**FNDC3A (Fibronectin type-III domain-containing protein 3A), Homo sapiens (entries 1 to 214 of 642)**

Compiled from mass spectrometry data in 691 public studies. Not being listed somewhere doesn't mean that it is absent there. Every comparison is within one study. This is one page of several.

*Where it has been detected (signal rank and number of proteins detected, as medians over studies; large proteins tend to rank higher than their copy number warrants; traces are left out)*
* chorionic villi — no. 54 of 1500 (1 study)
* skull bone marrow — no. 94 of 4300 (1 study)
* pelvis — no. 120 of 5400 (1 study)
* vertebra — no. 170 of 5700 (1 study)
* skull — no. 300 of 5100 (1 study)
* fibroblasts (Homo sapiens with Human betaherpesvirus 5) — no. 370 of 6900 (1 study)
* pelvis bone marrow — no. 340 of 5500 (1 study)
* placental villi — no. 290 of 3200 (1 study)
* vertebra bone marrow — no. 410 of 5400 (1 study)
* placental villi (Homo sapiens with Zika virus) — no. 320 of 3200 (1 study)
* A673 cells — no. 480 of 5900 (2 studies, 340 to 610)
* fibroblasts (Homo sapiens with Murine respirovirus) — no. 680 of 7300 (1 study)
* iPSC-derived neuronal cells — no. 710 of 7600 (1 study)
* NCI-H1568 cells — no. 700 of 7200 (1 study)
* HFFF-TERT fibroblasts (Homo sapiens with human cytomegalovirus) — no. 640 of 5800 (1 study)
* D283 Med cells — no. 830 of 9600 (1 study)
* NCI-H929 cells — no. 840 of 8500 (1 study)
* iPSC-derived neural cells — no. 860 of 8300 (1 study)
* THP-1 macrophages (Homo sapiens with Vaccinia virus) — no. 820 of 7200 (1 study)
* proximal tubular epithelial cells — no. 870 of 6400 (1 study)
* embryoid bodies — no. 990 of 7200 (1 study)
* HFFF2 cells (Homo sapiens with Human betaherpesvirus 5) — no. 1000 of 6800 (1 study)
* HFFF-TERT fibroblasts (Homo sapiens with Vaccinia virus) — no. 1100 of 6900 (2 studies, 1000 to 1100)
* pleura — no. 940 of 5500 (1 study)
* Huh7 cells (Homo sapiens with Severe acute respiratory syndrome coronavirus 2) — no. 1200 of 7600 (1 study)
* HFFF-TERT fibroblasts — no. 1100 of 6900 (2 studies, 1000 to 1200)
* ovarian clear cell carcinoma cells — no. 1100 of 6100 (1 study)
* kidney tubular epithelial cells — no. 1300 of 9200 (1 study)
* bone marrow mesenchymal stem cells — no. 1200 of 7100 (1 study)
* foreskin fibroblasts — no. 1000 of 5100 (2 studies, 720 to 1400)
* retinal pigment epithelium — no. 1300 of 7100 (1 study)
* mesangial cells — no. 1200 of 6800 (1 study)
* HFFF-TERT fibroblasts (Homo sapiens with Human betaherpesvirus 5) — no. 1200 of 7000 (2 studies, 920 to 1600)
* decidua — no. 650 of 1900 (1 study)
* JJN-3 cells — no. 1400 of 8400 (1 study)
* K029A cells — no. 1200 of 6600 (1 study)
* pancreatic neuroendocrine neoplasm — no. 1300 of 7000 (1 study)
* HFFF2 cells — no. 1300 of 6700 (1 study)
* interventricular septum — no. 1200 of 5400 (1 study)
* fibroblasts (Homo sapiens with human cytomegalovirus) — no. 1300 of 6600 (1 study)
* KBM-7 cells — no. 1400 of 7500 (1 study)
* SU.86.86 cells — no. 1500 of 7900 (1 study)
* KYSE-270 cells — no. 1500 of 8300 (1 study)
* iPSC-derived midbrain progenitor cells — no. 1400 of 6700 (1 study)
* lentoid bodies — no. 1600 of 8700 (1 study)
* glioblastoma primary cells — no. 990 of 3200 (1 study)
* UPMM2 cells — no. 960 of 3000 (1 study)
* cultured breast cell line — no. 1500 of 6900 (1 study)
* Huh7 cells (Homo sapiens with SARS coronavirus) — no. 1500 of 6500 (1 study)
* MRC-5 cells (Homo sapiens with Simian adenovirus Y25 with Severe acute respiratory syndrome coronavirus 2) — no. 1400 of 5900 (1 study)
* hCMEC/D3 cells — no. 1400 of 5500 (2 studies, 870 to 1900)
* tonsil — no. 1300 of 5000 (1 study)
* bladder cancer cell lines — no. 1300 of 4900 (1 study)
* N/TERT-1 keratinocytes — no. 1500 of 6900 (1 study)
* HSMM-C3 cells — no. 1200 of 4100 (1 study)
* 1BR3-hTERT cells — no. 1600 of 7400 (1 study)
* fibroblasts — no. 1500 of 6800 (5 studies, 430 to 3000)
* TT cells — no. 1700 of 8100 (1 study)
* bone marrow plasma cells — no. 1300 of 4900 (2 studies, 810 to 1900)
* HFF-1 cells (Homo sapiens with Human betaherpesvirus 5) — no. 1400 of 5100 (1 study)
* LM3 cells — no. 1400 of 5300 (1 study)
* DU145 cells — no. 1500 of 6000 (1 study)
* liver spheroids — no. 1500 of 5900 (1 study)
* WM239A cells — no. 1700 of 7200 (1 study)
* iPSC-derived cardioids — no. 1300 of 4600 (1 study)
* MEL202 R625G-DEG cells — no. 1800 of 7900 (1 study)
* renal proximal tubular epithelial cells — no. 1700 of 7500 (1 study)
* neural stem cells — no. 1800 of 8400 (2 studies, 1800 to 1900)
* A549-hACE2 cells — no. 1600 of 6700 (1 study)
* HCA2 fibroblasts — no. 880 of 2000 (1 study)
* pancreatic tumor — no. 1800 of 8200 (2 studies, 1500 to 2200)
* TIG-3 cells — no. 1700 of 6700 (1 study)
* renal proximal tubular epithelial cells (Homo sapiens with BK polyomavirus) — no. 1800 of 7500 (1 study)
* OVCAR-8 cells — no. 1600 of 6300 (2 studies, 1300 to 1900)
* cholangiocytes — no. 1800 of 7500 (1 study)
* RD cells — no. 1800 of 7700 (2 studies, 1000 to 2500)
* 293T cells — no. 1800 of 7600 (1 study)
* 293T cells (Homo sapiens with Severe acute respiratory syndrome coronavirus 2) — no. 1800 of 7600 (1 study)
* NUGC-4 cells — no. 990 of 2300 (1 study)
* A549-hACE2 cells (Homo sapiens with Severe acute respiratory syndrome coronavirus 2) — no. 1700 of 6700 (1 study)
* SW1990 cells — no. 1700 of 7000 (1 study)
* urothelial cells — no. 1800 of 7500 (1 study)
* DKFZ-BT66 cells — no. 1600 of 5700 (1 study)
* Huh7 cells (Homo sapiens with MERS coronavirus) — no. 1800 of 6900 (1 study)
* GSC456 glioblastoma stem cells — no. 1800 of 7000 (1 study)
* osteoblasts — no. 1800 of 7100 (1 study)
* LS180 cells — no. 2200 of 11000 (1 study)
* valve interstitial cells — no. 1900 of 7600 (1 study)
* BJ fibroblasts — no. 1100 of 2500 (1 study)
* iPSC-derived endothelial cells — no. 1800 of 6700 (1 study)
* urothelial cells (Homo sapiens with BK polyomavirus) — no. 1900 of 7500 (1 study)
* Huh7 cells — no. 1900 of 7400 (9 studies, middle half 1800 to 2600)
* OCI-Ly1 cells — no. 2000 of 7900 (1 study)
* 1321N1 cells — no. 2300 of 11000 (1 study)
* hTERT RPE-1 cells — no. 1900 of 7100 (3 studies, 1800 to 3800)
* exocrine pancreas — no. 1700 of 5800 (2 studies, 410 to 3100)
* tumor — no. 1800 of 6200 (1 study)
* MRC-5 cells — no. 1600 of 4700 (2 studies, 1500 to 1600)
* testis — no. 1800 of 5700 (1 study)
* Hs 578T cells — no. 1800 of 5800 (1 study)
* SW1463 cells — no. 2200 of 8600 (1 study)
* AsPC-1 cells — no. 1900 of 6700 (1 study)
* nasal mucosa — no. 1500 of 4000 (1 study)
* BJ-5ta cells — no. 1900 of 6400 (1 study)
* myospheres — no. 1200 of 2500 (1 study)
* GP2d cells — no. 1900 of 6200 (1 study)
* RERF-LC-KJ cells — no. 1400 of 3300 (1 study)
* pericytes — no. 2000 of 6500 (1 study)
* LS1034 cells — no. 2200 of 7900 (1 study)
* iPSC-derived astrocytes (Homo sapiens with JC polyomavirus) — no. 2200 of 7600 (1 study)
* hTERT-BJ-5ta fibroblasts — no. 1200 of 2300 (1 study)
* BE(2)-C cells — no. 1900 of 5400 (2 studies, 1500 to 2200)
* MO3.13 cells — no. 1200 of 2400 (2 studies, 1100 to 1400)
* Hs 766T cells — no. 1300 of 2700 (1 study)
* HBLAK cells — no. 1200 of 2400 (1 study)
* RCC4 cells — no. 2000 of 6300 (1 study)
* PEO1 cells — no. 2000 of 6300 (1 study)
* BT-20 cells — no. 2300 of 8100 (1 study)
* HFF-1 cells — no. 2200 of 7200 (2 studies, 1700 to 2600)
* midbrain organoids — no. 2000 of 6300 (1 study)
* pancreas — no. 1700 of 4400 (4 studies, 1500 to 3700)
* OV231 cells — no. 2200 of 7200 (1 study)
* bronchial epithelial cells — no. 1600 of 3700 (1 study)
* hepatocytes — no. 1700 of 4100 (7 studies, 1200 to 2900)
* MKN45 cells — no. 1300 of 2400 (1 study)
* liver sinusoidal endothelial cells — no. 2200 of 6800 (1 study)
* SK-MEL-28 cells — no. 2700 of 11000 (1 study)
* Flp-In T-REx 293 cells — no. 2400 of 8300 (1 study)
* colon mucosa — no. 1800 of 4600 (2 studies, 1700 to 1900)
* ARPE-19 cells — no. 2100 of 6600 (2 studies, 1500 to 2800)
* Merkel cell carcinoma xenograft tumor (Homo sapiens with Mus musculus) — no. 2700 of 11000 (1 study)
* SCC13 cells — no. 1800 of 4400 (1 study)
* NALM-6 cells — no. 2400 of 8100 (1 study)
* A549 cells (Homo sapiens with Influenza A virus) — no. 2500 of 8600 (3 studies, 970 to 3300)
* hepatic stellate cells — no. 2200 of 6400 (1 study)
* dental pulp stem cells — no. 1800 of 4400 (1 study)
* LNCaP cells — no. 2100 of 6300 (3 studies, 1400 to 3700)
* pancreatic islets — no. 1900 of 4700 (3 studies, 940 to 3000)
* astrocytes (Homo sapiens with Human immunodeficiency virus 1 with Severe acute respiratory syndrome coronavirus 2) — no. 2000 of 5600 (1 study)
* pericytes (Homo sapiens with Human immunodeficiency virus 1 with Severe acute respiratory syndrome coronavirus 2) — no. 2200 of 6500 (1 study)
* kidney cortex — no. 1900 of 4600 (2 studies, 750 to 3000)
* HepG2 cells — no. 2300 of 7000 (16 studies, middle half 1700 to 2900)
* craniopharyngioma — no. 1600 of 3600 (1 study)
* giant cell tumor of bone cells — no. 2300 of 7000 (1 study)
* pericytes (Homo sapiens with Severe acute respiratory syndrome coronavirus 2) — no. 2200 of 6500 (1 study)
* HaCaT cells (Homo sapiens with Human alphaherpesvirus 1) — no. 2100 of 5800 (1 study)
* mesenchymal stem cells — no. 2300 of 6900 (2 studies, 1800 to 2800)
* telencephalic organoids — no. 2200 of 5900 (1 study)
* dermal fibroblasts — no. 2100 of 5700 (9 studies, middle half 2000 to 2800)
* HFE145 cells — no. 1400 of 2400 (1 study)
* synovial membrane — no. 2400 of 7000 (1 study)
* UPMM3 cells — no. 1600 of 3200 (1 study)
* placenta barrier model — no. 2400 of 7000 (1 study)
* liver — no. 2000 of 4900 (15 studies, middle half 1800 to 2400)
* H226 cells — no. 1600 of 3100 (1 study)
* astrocytes (Homo sapiens with Severe acute respiratory syndrome coronavirus 2) — no. 2200 of 5600 (1 study)
* glioma stem cells — no. 2400 of 7000 (3 studies, 1200 to 3700)
* iPSC-derived astrocytes — no. 2400 of 6800 (4 studies, 1300 to 3900)
* bile duct — no. 2000 of 4600 (1 study)
* tumor pericytes — no. 2200 of 5600 (1 study)
* iPSC-derived retinal pigment epithelium — no. 2600 of 7600 (1 study)
* iPSC-derived macrophages — no. 2500 of 7200 (2 studies, 2000 to 3000)
* HT-1080 cells — no. 2700 of 8200 (3 studies, 2500 to 3200)
* iPSC-derived cortical neurons — no. 2200 of 5500 (2 studies)
* aortic endothelial cells — no. 2300 of 6100 (2 studies, 1900 to 2800)
* placenta — no. 1500 of 2500 (1 study)
* Ishikawa cells — no. 2200 of 5400 (2 studies, 1600 to 2700)
* liver endothelial cells — no. 2700 of 8400 (1 study)
* A-498 cells — no. 2600 of 7400 (1 study)
* colorectal cancer organoids — no. 2400 of 6200 (1 study)
* cerebral organoids — no. 2600 of 7500 (3 studies, 2500 to 2800)
* SK-OV-3 cells — no. 1900 of 3900 (2 studies, 1400 to 2400)
* astrocytes — no. 2100 of 4800 (2 studies, 1900 to 2300)
* RH36 cells — no. 2000 of 4300 (1 study)
* brain microvascular endothelial cells — no. 2100 of 4900 (5 studies, 1400 to 2500)
* neural progenitor cells — no. 2600 of 7300 (3 studies, 1500 to 3700)
* skeletal muscle myotubes — no. 1800 of 3300 (1 study)
* gastric cancer cell lines — no. 2700 of 7500 (1 study)
* umbilical vein endothelial cells — no. 2400 of 5900 (3 studies, 1400 to 3700)
* SCaBER cells — no. 2300 of 5400 (1 study)
* LX-2 cells — no. 2700 of 7300 (2 studies, 2000 to 3300)
* SW620 cells — no. 2600 of 6800 (3 studies, 2400 to 3600)
* DKFZ-BT40 cells — no. 2400 of 5600 (1 study)
* RC-K8 cells — no. 2800 of 7800 (1 study)
* articular chondrocytes — no. 2700 of 7200 (1 study)
* brain organoids (Homo sapiens with Oropouche virus) — no. 2300 of 5200 (1 study)
* intestinal organoid monolayers (Homo sapiens with microbial community) — no. 2500 of 6300 (1 study)
* lung tumor — no. 2200 of 4700 (3 studies, 880 to 2600)
* RKO cells — no. 2600 of 6500 (6 studies, 910 to 3100)
* low-grade serous ovarian cancer cells — no. 1800 of 3400 (1 study)
* bone marrow stromal stem cells — no. 1900 of 3700 (1 study)
* bone marrow mesenchymal stromal cells — no. 2400 of 5800 (1 study)
* synovial fibroblasts — no. 2500 of 6000 (1 study)
* HFF-1 cells (Homo sapiens with Monkeypox virus) — no. 1800 of 3000 (1 study)
* soleus muscle — no. 2400 of 5800 (1 study)
* BT-549 cells — no. 2700 of 7200 (2 studies, 2500 to 3000)
* SNU-C5 cells (Homo sapiens with Escherichia coli) — no. 3100 of 9100 (1 study)
* skin fibroblasts — no. 2100 of 4400 (7 studies, 1100 to 3800)
* iris — no. 1700 of 2800 (1 study)
* blood outgrowth endothelial cells — no. 3000 of 8300 (1 study)
* kidney endothelial cells — no. 3000 of 8500 (1 study)
* brain endothelial cells — no. 3000 of 8500 (1 study)
* SNU-C5 cells — no. 2900 of 8000 (1 study)
* SW1710 cells — no. 1600 of 2500 (1 study)
* RMG-1 cells — no. 1600 of 2500 (1 study)
* lung endothelial cells — no. 3000 of 8500 (1 study)
* LS174T cells — no. 2500 of 6000 (1 study)
* HT-29 cells — no. 3100 of 9100 (3 studies, 1600 to 3900)
* metastatic pancreatic ductal adenocarcinoma tumor — no. 2700 of 7000 (1 study)
* HUVEC — no. 2600 of 6300 (6 studies, 1000 to 3200)
* Caco-2 cells — no. 2700 of 6800 (3 studies, 2500 to 3500)
* meibomian gland carcinoma cells — no. 2000 of 3800 (1 study)
* macrophages — no. 2000 of 3600 (2 studies, 1900 to 2100)
* embryonic stem cells — no. 3200 of 9300 (2 studies, 2400 to 4000)